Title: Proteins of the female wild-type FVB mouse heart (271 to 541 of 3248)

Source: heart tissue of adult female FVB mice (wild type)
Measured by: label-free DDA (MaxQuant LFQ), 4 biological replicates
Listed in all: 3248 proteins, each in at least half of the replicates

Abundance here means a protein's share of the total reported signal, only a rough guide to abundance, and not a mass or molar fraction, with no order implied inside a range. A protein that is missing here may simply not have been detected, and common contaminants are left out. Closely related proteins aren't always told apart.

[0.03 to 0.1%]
gene	accession
Ablim1	Q8K4G5
Actn1	A1BN54
Adss1	P28650
Agl	F8VPN4
Ahsg	P29699
Ak3	Q9WTP7
Akr1b1	P45376
Aldh5a1	Q8BWF0
Apoa2	P09813
Apoa4	P06728
Apoo	Q9DCZ4
Atp5mg	Q9CPQ8
Auh	Q9JLZ3
Bag3	Q9JLV1
Bckdha	P50136
Bsg	P18572
C3	P01027
Calm3/Calm2/Calm1/…	P0DP28
Canx	P35564
Capzb	P47757
Cat	P24270
Cav1	P49817
Cdh2	P15116
Ces1d	Q8VCT4
Clybl	Q8R4N0
Cmya5	Q70KF4
Col4a2	P08122
Col6a2	Q02788
Coq3	Q8BMS4
Coq9	Q8K1Z0
Cse1l	Q9ERK4
Ctsd	P18242
Dbt	P53395
Dhrs4	Q99LB2
Dnm1l	Q8K1M6
Dpysl2	O08553
Dysf	Q9ESD7
Eci2	Q9WUR2
Eef1d	P57776
Ehd1	Q9WVK4
Fgb	Q8K0E8
Fhl1	P97447
Fn1	P11276
Gdi2	Q61598
Gfm1	Q8K0D5
Glud1	P26443
Gstk1	Q9DCM2
Gsto1	O09131
Hibch	Q8QZS1
Hint2	Q9D0S9
Hk1	P17710
Hnrnpa2b1	O88569
Hnrnpk	P61979
Hsd17b8	P50171
Iars2	Q8BIJ6
Kgd4	Q9CQX8
Lama5	Q61001
Letm1	Q9Z2I0
Lonp1	Q8CGK3
Lrpprc	Q6PB66
Macrod1	Q922B1
Mlip	Q5FW52
Mmut	P16332
Msn	P26041
Mtch2	Q791V5
Mtnd4	P03911
Myl6	Q60605
Nampt	Q99KQ4
Ndufa6	Q9CQZ5
Ndufs7	Q9DC70
Nrap	Q80XB4
Opa1	P58281
Pdk1	Q8BFP9
Pebp1	P70296
Pfn1	P62962
Pgm5	Q8BZF8
Plin4	O88492
Pln	P61014
Ppa2	Q91VM9
Prdx2	Q61171
Psap	Q61207
Reep5	G3X8R0
Rpl4	Q9D8E6
Sccpdh	Q8R127
Scp2	P32020
Slc25a11	Q9CR62
Slc25a3	Q8VEM8
Speg	Q62407
Sptb	P15508
Stip1	Q60864
Suclg2	Q9Z2I8
Tgm2	P21981
Thbs1	P35441
Timm13	P62075
Tmod1	P49813
Tns1	E9Q0S6
Uba1	Q02053
Ube2n	P61089
Ugp2	Q91ZJ5
Uqcrh	P99028
Vapb	Q9QY76
Ywhag	P61982
Znf518a	B2RRF6

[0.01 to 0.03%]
gene	accession
A1bg	Q19LI2
Acad8	Q9D7B6
Acad9	Q8JZN5
Acsf2	Q8VCW8
Actbl2	Q8BFZ3
Adk	P55264
Afg3l2	Q8JZQ2
Ak2	Q9WTP6
Ak4	Q9WUR9
Aldh4a1	Q8CHT0
Ank2	Q8C8R3
Anp32a	O35381
Apoh	Q01339
Apool	Q78IK4
Arhgap31	A6X8Z5
Atad3a	Q925I1
Atp1a2	Q6PIE5
Bckdhb	Q6P3A8
Cand2	Q6ZQ73
Cap1	P40124
Cavin4	A2AMM0
Cct2	P80314
Cct5	P80316
Cct6a	P80317
Cct8	P42932
Cdh13	Q9WTR5
Cfl1	P18760
Cfl2	P45591
Clip1	Q922J3
Cltc	Q68FD5
Col15a1	O35206
Col1a2	Q01149
Col4a1	P02463
Coq10a	A0A1W2P7G5
Coq6	Q8R1S0
Csrp3	P50462
Ctnna3	Q65CL1
Cyb5a	P56395
Dbi	P31786
Eef1g	Q9D8N0
Eif4a1	P60843
Eprs1	Q8CGC7
Fah	P35505
Fahd1	Q8R0F8
Fam162a	Q9D6U8
Fech	P22315
Fermt2	Q8CIB5
Fermt3	Q8K1B8
Flnb	Q80X90
Flot2	Q60634
Gja1	P23242
Grhpr	Q91Z53
Gsn	P13020
H1-0	P10922
H1-2	P15864
H2-D1	P01899
H3-3a/H3-5/H3c2/…	P84244
Hint1	P70349
Hmgb1	P63158
Hnrnpm	Q9D0E1
Hpx	Q91X72
Hsp90aa1	P07901
Hsp90b1	P08113
Hspa4	Q61316
Hspb7	P35385
Hspb8	Q9JK92
Idh1	O88844
Ilk	O55222
Isoc2a	P85094
Itga2b	Q9QUM0
Itgb1	P09055
Jph2	Q9ET78
Kif5b	Q61768
Kpnb1	P70168
Kyat3	Q71RI9
Lap3	Q9CPY7
Limch1	Q3UH68
Lmnb1	P14733
Lum	P51885
Macroh2a1	Q9QZQ8
Maob	Q8BW75
Map4	A0A0G2JFH2
Mccc1	Q99MR8
Mccc2	Q3ULD5
Me3	Q8BMF3
Micos13	Q8R404
Mif	P34884
Msrb2	Q78J03
Myh11	O08638
Myl1	P05977
Myo1c	Q9WTI7
Myot	Q9JIF9
Nceh1	Q8BLF1
Ndufa2	Q9CQ75
Ndufa3	Q9CQ91
Ndufa7	Q9Z1P6
Ndufb5	Q9CQH3
Nexn	Q7TPW1
Ola1	Q9CZ30
P4hb	P09103
Pabpc4	Q91YZ8
Pacsin3	Q99JB8
Park7	Q99LX0
Pc	Q05920
Pcbp1	P60335
Pdgfrb	P05622
Pdk2	Q9JK42
Pdlim1	O70400
Pitrm1	Q8K411
Plg	P20918
Plin3	Q9DBG5
Ppbp	Q9EQI5
Ppif	Q99KR7
Ppme1	Q8BVQ5
Ppp1cb	P62141
Ppp1r12b	Q8BG95
Prkar1a	Q9DBC7
Psmd2	Q8VDM4
Psme1	P97371
Ptpn11	P35235
Qdpr	Q8BVI4
Rac1/Rac2/Rac3	P63001
Rap1b	Q99JI6
Rhoa	Q9QUI0
Rnh1	Q91VI7
Rpl13	P47963
Rpl6	P47911
Rpl7	P14148
Rpl7a	P12970
Rplp0	P14869
Rplp2	P99027
Rps12	P63323
Rps18	P62270
Rps2	P25444
Rps25	P62852
Rps3a	P97351
Rps5	P97461
Rps8	P62242
Rpsa	P14206
Rtn4ip1	Q924D0
Sdhc	Q9CZB0
Sdr39u1	Q5M8N4
Selenbp1/Selenbp2	P17563
Serpinh1	P19324
Sgca	P82350
Slc16a1	P53986
Slmap	Q3URD3
Smpx	Q9DC77
Smyd1	P97443
Snd1	Q78PY7
Spr	Q64105
Spta1	P08032
Synpo2	Q91YE8
Synpo2l	Q8BWB1
Tagln2	Q9WVA4
Tcap	O70548
Thop1	Q8C1A5
Timm44	O35857
Tm9sf2	P58021
Tnxb	O35452
Tpm4	Q6IRU2
Tpt1	P63028
Trap1	Q9CQN1
Unc45b	Q8CGY6
Usp5	P56399
Vwf	Q8CIZ8
Xdh	Q00519
Xirp1	O70373